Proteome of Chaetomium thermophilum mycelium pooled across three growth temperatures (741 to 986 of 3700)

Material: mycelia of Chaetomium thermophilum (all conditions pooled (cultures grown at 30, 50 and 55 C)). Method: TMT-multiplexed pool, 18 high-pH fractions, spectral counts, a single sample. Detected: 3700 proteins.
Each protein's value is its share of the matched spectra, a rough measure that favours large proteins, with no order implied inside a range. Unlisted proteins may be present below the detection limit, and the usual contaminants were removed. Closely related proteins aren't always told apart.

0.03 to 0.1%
2-methoxy-6-polyprenyl-1,4-benzoquinol methylase, mitochondrial (COQ5) [G0S8V1]; Uncharacterized protein (CTHT_0000170) [G0RXS0]; Uncharacterized protein (CTHT_0000280) [G0RXT1]; fructose-2,6-bisphosphate 2-phosphatase (CTHT_0000660) [G0RYV0]; Peptide hydrolase (CTHT_0000910) [G0RYX4]; Pumilio domain-containing protein (CTHT_0002090) [G0RZ87]; RNA helicase (CTHT_0002590) [G0RZD6]; Glutathione S-transferase kappa (CTHT_0002970) [G0RZH4]; Putative pyridoxal phosphate binding protein (CTHT_0003130) [G0RZJ0]; ATP synthase subunit 4 (CTHT_0003360) [G0RZL3]; Arp2/3 complex 34 kDa subunit (CTHT_0003440) [G0RZM0]; TOG domain-containing protein (CTHT_0003510) [G0RZM7]; 40S ribosomal protein S13-like protein (CTHT_0003530) [G0RZM9]; Globin-sensor domain-containing protein (CTHT_0003760) [G0RZQ1]; Glutamine synthetase (CTHT_0003770) [G0RZQ2]; glucan endo-1,3-beta-D-glucosidase (CTHT_0003990) [G0RZS2]; non-specific serine/threonine protein kinase (CTHT_0004130) [G0RZT6]; 26S proteasome regulatory subunit-like protein (CTHT_0005020) [G0RY12]; 40S ribosomal protein S6 (CTHT_0005340) [G0RY43].
Actin-related protein 2/3 complex subunit 5 (CTHT_0005540) [G0RY60]; Putative Co-chaperone protein (CTHT_0005590) [G0RY65]; Small ribosomal subunit protein uS5m (CTHT_0005690) [G0RY75]; Putative mitochondrial phosphate carrier protein (CTHT_0005820) [G0RY88]; PCI domain-containing protein (CTHT_0005900) [G0RY95]; Alpha-keto ester reductase-like protein (CTHT_0006030) [G0RYA8]; Ubiquitin-like domain-containing protein (CTHT_0006060) [G0RYB1]; Heterokaryon incompatibility protein HET-C-like protein (CTHT_0006940) [G0RYJ7]; DM2 domain-containing protein (CTHT_0007300) [G0RYN3]; 60S ribosomal protein L26-like protein (CTHT_0007360) [G0RYN9]; AB hydrolase-1 domain-containing protein (CTHT_0007740) [G0RYS6]; RHO1 GDP-GTP exchange protein 1-like protein (CTHT_0008080) [G0RZY6]; Dolichyl-diphosphooligosaccharide--protein glycosyltransferase subunit WBP1 (CTHT_0008130) [G0RZZ1]; Long-chain fatty acid CoA ligase-like protein (CTHT_0008560) [G0S032]; Dolichyl-phosphate-mannose--protein mannosyltransferase (CTHT_0008630) [G0S039]; Reverse transcriptase domain-containing protein (CTHT_0008870) [G0S062]; Putative proteasome regulatory protein (CTHT_0008900) [G0S065]; PWWP domain-containing protein (CTHT_0009460) [G0S0B8]; Dolichyl-diphosphooligosaccharide--protein glycosyltransferase subunit STT3 (CTHT_0009650) [G0S0D7].
Aminomethyltransferase (CTHT_0009890) [G0S0G0]; Uncharacterized protein (CTHT_0011220) [G0S0U0]; 37S ribosomal protein S35, mitochondrial (CTHT_0011390) [G0S0V6]; Xylosidase-like protein (CTHT_0011440) [G0S0W1]; Uncharacterized protein (CTHT_0011520) [G0S0W9]; Sorting nexin-3 (CTHT_0011560) [G0S0X3]; Importin N-terminal domain-containing protein (CTHT_0011710) [G0S0Y8]; Uncharacterized protein (CTHT_0012200) [G0S135]; Uncharacterized protein (CTHT_0013550) [G0S1G8]; KOW domain-containing protein (CTHT_0013660) [G0S1H9]; Proteasome subunit alpha type (CTHT_0013890) [G0S1K1]; Nascent polypeptide-associated complex subunit alpha (CTHT_0014480) [G0S1Q9]; E3 ubiquitin-protein ligase PEP5 (CTHT_0015500) [G0S204]; 26S proteasome regulatory subunit-like protein (CTHT_0016490) [G0S2A0]; NADH-ubiquinone oxidoreductase-like protein (CTHT_0016630) [G0S2B3]; Cleavage and polyadenylation specificity factor subunit 2 (CTHT_0017020) [G0S2F2]; Phosphoketolase-like protein (CTHT_0017250) [G0S2H5]; Eukaryotic translation initiation factor 2A (CTHT_0017410) [G0S2J1]; Adenosine 5'-monophosphoramidase HNT1 (CTHT_0017560) [G0S2K6].
Uncharacterized protein (CTHT_0017570) [G0S2K7]; Uncharacterized protein (CTHT_0018780) [G0S2X0]; Eukaryotic translation initiation factor 3 subunit K (CTHT_0019100) [G0S2Z7]; AP complex subunit beta (CTHT_0019150) [G0S302]; Trehalose-6-phosphate synthase (CTHT_0019220) [G0S308]; Uncharacterized protein (CTHT_0019620) [G0S346]; Uncharacterized protein (CTHT_0019780) [G0S360]; Ysc84 actin-binding domain-containing protein (CTHT_0020290) [G0S3A4]; TOG domain-containing protein (CTHT_0020330) [G0S3A7]; Uncharacterized protein (CTHT_0020530) [G0S3C6]; alpha-1,3-glucan synthase (CTHT_0020670) [G0S3E0]; 40S ribosomal protein S7 (CTHT_0021240) [G0S8C4]; Putative heat shock protein (CTHT_0021290) [G0S8C8]; Isopenicillin N synthase-like Fe(2+) 2OG dioxygenase domain-containing protein (CTHT_0021570) [G0S3K4]; Uncharacterized protein (CTHT_0021640) [G0S3L0]; ribonuclease Z (CTHT_0022280) [G0S423]; mRNA-capping enzyme subunit alpha (CTHT_0023020) [G0S4P1]; RNA helicase (CTHT_0023700) [G0S512]; Glutathione synthetase (CTHT_0023990) [G0S540].
Thiamine biosynthetic bifunctional enzyme-like protein (CTHT_0024040) [G0S545]; aldehyde dehydrogenase (NAD(+)) (CTHT_0024230) [G0S5B6]; Guanine nucleotide-exchange factor SEC12 (CTHT_0024240) [G0S5B7]; Uncharacterized protein (CTHT_0024800) [G0S5M5]; Ribosome maturation protein SDO1 (CTHT_0026450) [G0S6J6]; Mitochondrial-processing peptidase subunit alpha (CTHT_0026780) [G0S6M9]; Eukaryotic translation initiation factor 3 subunit L (CTHT_0026930) [G0S6U7]; Uncharacterized protein (CTHT_0026990) [G0S6V3]; 60S ribosomal protein L32-like protein (CTHT_0027000) [G0S6V4]; Phenylalanine--tRNA ligase alpha subunit (CTHT_0027130) [G0S6W7]; Peptidyl-prolyl cis-trans isomerase (CTHT_0027920) [G0S7F1]; Cytochrome c oxidase subunit 6, mitochondrial (CTHT_0028390) [G0S7J7]; Putative GTP-binding protein (CTHT_0028660) [G0S7S6]; Methyltransferase-like protein (CTHT_0029030) [G0S816]; KH RNA-binding domain-containing protein (CTHT_0029580) [G0S8E3]; DNA damage-inducible protein 1 (CTHT_0029630) [G0S8E8]; NADH-ubiquinone oxidoreductase-like protein (CTHT_0029890) [G0S8H4]; Mitochondrial GTPase 2-like protein (CTHT_0030040) [G0S8I8]; Phosphatidylglycerol/phosphatidylinositol transfer protein (CTHT_0030370) [G0S3R7].
Putative glycolipid transporter protein (CTHT_0030870) [G0S465]; aldehyde dehydrogenase (NAD(+)) (CTHT_0031090) [G0S486]; N-terminal acetyltransferase-like protein (CTHT_0031530) [G0S4M4]; Eukaryotic translation initiation factor 3 subunit H (CTHT_0031570) [G0S4M8]; Ribose-5-phosphate isomerase (CTHT_0031680) [G0S4N8]; SEC7 domain-containing protein (CTHT_0032010) [G0S4X5]; Uncharacterized protein (CTHT_0032500) [G0S574]; GTP-binding protein (CTHT_0032610) [G0S584]; Putative golgi vesicle protein (CTHT_0032960) [G0S5H3]; Lon protease homolog 2, peroxisomal (CTHT_0033370) [G0S5R7]; Uncharacterized protein (CTHT_0033390) [G0S5R9]; GTPase-activating protein for-like protein (CTHT_0033600) [G0S5U0]; Major facilitator superfamily (MFS) profile domain-containing protein (CTHT_0033850) [G0S5W4]; DUF1237 domain-containing protein (CTHT_0034030) [G0S635]; BRO domain-containing protein 1 (CTHT_0034070) [G0S639]; Uncharacterized protein (CTHT_0034390) [G0S669]; Mitochondrial import receptor subunit TOM20 (CTHT_0034620) [G0S6E4]; 3-hydroxyacyl-CoA dehydrogenase-like protein (CTHT_0034930) [G0S6H4]; RNA polymerase II degradation factor 1 (CTHT_0035110) [G0S6P4].
non-specific serine/threonine protein kinase (CTHT_0035130) [G0S6P6]; Vacuolar protein sorting-associated protein 35 (CTHT_0035730) [G0S709]; Peptide hydrolase (CTHT_0036100) [G0S799]; Calcium channel YVC1-like C-terminal transmembrane domain-containing protein (CTHT_0036450) [G0S7D3]; WSC domain-containing protein (CTHT_0037010) [G0S7P0]; D-amino-acid oxidase-like protein (CTHT_0037050) [G0S7P3]; Putative dihydroorotate protein (CTHT_0037330) [G0S7X5]; UDP-glucose 4-epimerase (CTHT_0037640) [G0S804]; Vacuolar protein sorting-associated protein 17 (CTHT_0037840) [G0S876]; Putative chromatin structure remodeling complex protein (CTHT_0037900) [G0S882]; Putative phosphate metabolism protein (CTHT_0037950) [G0S887]; Uncharacterized protein (CTHT_0038060) [G0S898]; Inositol-1-monophosphatase (CTHT_0038440) [G0S8K8]; O-methyltransferase-like protein (CTHT_0039970) [G0S8Q5]; Alkaline protease-like protein (CTHT_0040330) [G0S9Y5]; Imidazole glycerol phosphate synthase hisHF (CTHT_0040360) [G0S9Y8]; adenosine deaminase (CTHT_0041000) [G0SA49]; ABC transporter domain-containing protein (CTHT_0041040) [G0SA53]; Glycerol-3-phosphate O-acyltransferase-like protein (CTHT_0041240) [G0SA73].
L-asparaginase-like protein (CTHT_0041660) [G0SAB3]; Actin-related protein 2 (CTHT_0041870) [G0SAD3]; Putative mitochondrial 2-oxodicarboxylate carrier protein (CTHT_0042330) [G0SAH7]; acetyl-CoA C-acyltransferase (CTHT_0042470) [G0SAJ1]; Calcium-transporting ATPase (CTHT_0042900) [G0SAN4]; Putative exocyst complex component sec3 protein (CTHT_0043330) [G0S8T7]; General negative regulator of transcription subunit 4 (CTHT_0043390) [G0S8U0]; Peroxisomal membrane protein PEX14 (CTHT_0043690) [G0S8W7]; Homoserine dehydrogenase (CTHT_0043810) [G0S8X8]; 26S proteasome regulatory subunit-like protein (CTHT_0044010) [G0S8Z7]; DUF833 domain-containing protein (CTHT_0044750) [G0S968]; Fumarylacetoacetase (CTHT_0044780) [G0S971]; Putative mitochondrial outer membrane beta-barrel protein (CTHT_0046540) [G0S9N6]; Putative aryl-alcohol protein (CTHT_0046570) [G0S9N9]; Fe2OG dioxygenase domain-containing protein (CTHT_0047190) [G0S9U3]; argininosuccinate lyase (CTHT_0047460) [G0S9W9]; Elongation factor 1-beta (CTHT_0047780) [G0SAU1]; Uncharacterized protein (CTHT_0048040) [G0SAW6]; MEMO1 family protein (CTHT_0048080) [G0SAX0].
peptidylprolyl isomerase (CTHT_0048110) [G0SAX2]; Mitogen-activated protein kinase (CTHT_0048470) [G0SB08]; FAD/NAD(P)-binding domain-containing protein (CTHT_0049480) [G0SBA1]; Trehalose-6-phosphate synthase-like protein (CTHT_0049680) [G0SBC0]; P-type Na(+) transporter (CTHT_0049790) [G0SBC9]; Oxidoreductase-like protein (CTHT_0050220) [G0SBG8]; Signal recognition particle 54 kDa protein (CTHT_0050420) [G0SD15]; BTB domain-containing protein (CTHT_0050450) [G0SD17]; Zn(2)-C6 fungal-type domain-containing protein (CTHT_0050850) [G0SD53]; MAP kinase kinase-like protein (CTHT_0051090) [G0SDA6]; Initiation factor 2 beta-like protein (CTHT_0051270) [G0SDC3]; Eukaryotic translation initiation factor 3 subunit F (CTHT_0051990) [G0SDJ3]; Coatomer subunit epsilon (CTHT_0052450) [G0SDN9]; Uncharacterized protein (CTHT_0052600) [G0SDQ3]; Glyoxal oxidase-like protein (CTHT_0053960) [G0SBL0]; Uncharacterized protein (CTHT_0054070) [G0SBM1]; Uncharacterized protein (CTHT_0054110) [G0SBM5]; TUG ubiquitin-like domain-containing protein (CTHT_0054180) [G0SBN2]; Calcium-transporting ATPase (CTHT_0054200) [G0SBN4].
Uncharacterized protein (CTHT_0054260) [G0SBP0]; ADP-ribosylation factor GTPase-activating protein (CTHT_0054320) [G0SBP6]; Phosphoribosylaminoimidazole carboxylase (CTHT_0054820) [G0SBU5]; Uncharacterized protein (CTHT_0055110) [G0SBX2]; Uncharacterized protein (CTHT_0055120) [G0SBX3]; 3-hydroxy-3-methylglutaryl coenzyme A reductase (CTHT_0055290) [G0SBZ0]; Allergen Asp f 4 (CTHT_0055620) [G0SC22]; Lactose permease-like protein (CTHT_0055680) [G0SC27]; Branched-chain amino acid aminotransferase-like protein (CTHT_0055720) [G0SC31]; cellulase (CTHT_0055880) [G0SC45]; Fumarylacetoacetase-like C-terminal domain-containing protein (CTHT_0056680) [G0SCC0]; Phosphotransferase (CTHT_0057190) [G0SCG9]; Small ribosomal subunit protein mS29 (CTHT_0057250) [G0SCH5]; Amine oxidase domain-containing protein (CTHT_0057670) [G0SCL6]; Putative mitochondrion protein (CTHT_0058180) [G0SCR7]; nicotinate phosphoribosyltransferase (CTHT_0058370) [G0SCT6]; adenine phosphoribosyltransferase (CTHT_0058720) [G0SCX6]; Tyrosine--tRNA ligase (CTHT_0059090) [G0SD63]; thioredoxin-disulfide reductase (NADPH) (CTHT_0059240) [G0SD78].
Proteasome subunit alpha type (CTHT_0059300) [G0SD84]; Peptidyl-prolyl cis-trans isomerase-like 1 (CTHT_0059490) [G0SES0]; Probable beta-glucosidase btgE (CTHT_0059730) [G0SEU4]; Dl-glycerol-3-phosphatase-like protein (CTHT_0059930) [G0SEW4]; Putative high mobility group protein (CTHT_0060550) [G0SF24]; Proliferating cell nuclear antigen (CTHT_0061010) [G0SF70]; Putative pab1-binding protein (CTHT_0061050) [G0SF74]; CTLH domain-containing protein (CTHT_0061820) [G0SFF1]; RRM domain-containing protein (CTHT_0062190) [G0SE27]; NmrA-like domain-containing protein (CTHT_0062230) [G0SE31]; Glutamine synthetase (CTHT_0062540) [G0SE59]; Homoserine kinase (CTHT_0062710) [G0SE72]; Eliminates the production of nonsense-containing-like protein (CTHT_0062910) [G0SE91]; Methionine aminopeptidase 2 (CTHT_0063100) [G0SEA9]; Acyl-CoA dehydrogenase-like protein (CTHT_0063350) [G0SED4]; H/ACA ribonucleoprotein complex subunit 2 (CTHT_0063460) [G0SEE5]; ubiquitinyl hydrolase 1 (CTHT_0063590) [G0SEF8]; Putative VAMP-associated protein (CTHT_0063680) [G0SEG6]; Proteasome alpha-type subunits domain-containing protein (CTHT_0063920) [G0SEJ0].
Mannose-1-phosphate guanyltransferase (CTHT_0063970) [G0SEJ5]; Uncharacterized protein (CTHT_0064040) [G0SEK2]; Proteasome subunit alpha type (CTHT_0064110) [G0SEK9]; ATP-grasp domain-containing protein (CTHT_0064190) [G0SEL7]; Endonuclease/exonuclease/phosphatase domain-containing protein (CTHT_0064350) [G0SEN2]; N-acetyltransferase-like protein (CTHT_0064840) [G0SG30]; Beta-glucosidase cel3A (CTHT_0064940) [G0SG40]; Sec39 domain-containing protein (CTHT_0065010) [G0SG47]; Structural maintenance of chromosomes protein (CTHT_0066330) [G0SGH3]; Aminopeptidase-like protein (CTHT_0067260) [G0SGR2]; leucine--tRNA ligase (CTHT_0067600) [G0SGU5]; AP-1 complex subunit gamma (CTHT_0067850) [G0SGW9]; Putative vacuolar protein sorting-associated protein (CTHT_0068290) [G0SH11]; CCR4-Not complex 3'-5'-exoribonuclease subunit Ccr4 (CTHT_0068500) [G0SH31]; Putative ABC transporter protein (CTHT_0068740) [G0SH54]; Succinate--CoA ligase (CTHT_0068800) [G0SH58]; 26S proteasome regulatory subunit 4 homolog (CTHT_0068820) [G0SH60]; UBX domain-containing protein (CTHT_0069140) [G0SH90]; D-2-hydroxyglutarate dehydrogenase, mitochondrial (CTHT_0069840) [G0SHF5].
Uncharacterized protein (CTHT_0069900) [G0SHG1]; 60S ribosomal protein l7-like protein (CTHT_0071220) [G0SFL0]; Putative pre-mRNA splicing factor (CTHT_0071250) [G0SFL3]; Serine-threonine protein kinase-like protein (CTHT_0071600) [G0SFP5]; Sorting nexin MVP1 (CTHT_0072190) [G0SFU7]; Cytochrome c oxidase subunit 4, mitochondrial (CTHT_0072400) [G0SFW7]; Pre-mRNA-processing factor 19 (CTHT_0072540) [G0SFY0]; Uncharacterized protein (CTHT_0072760) [G0SG01]; Probable dipeptidyl-aminopeptidase B (CTHT_0073090) [G0SHR4]; D-lactate dehydrogenase (cytochrome) (CTHT_0073400) [G0SHU4]; Isoleucine--tRNA ligase, mitochondrial (CTHT_0073700) [G0SHX4]; Folylpolyglutamate synthase (CTHT_0073840) [G0SHY7]; 40S ribosomal protein S21-like protein (CTHT_0074200) [G0SI21]; Nitronate monooxygenase domain-containing protein (CTHT_0074680) [G0SI66]; Nucleoporin NSP1 (NSP1) [G0SBQ3]; Nucleoporin NUP133 (NUP133) [G0S9A7]; Nucleoporin NUP152 (NUP152) [G0SDP9]; Nuclear distribution protein PAC1 (PAC1) [G0S3A8].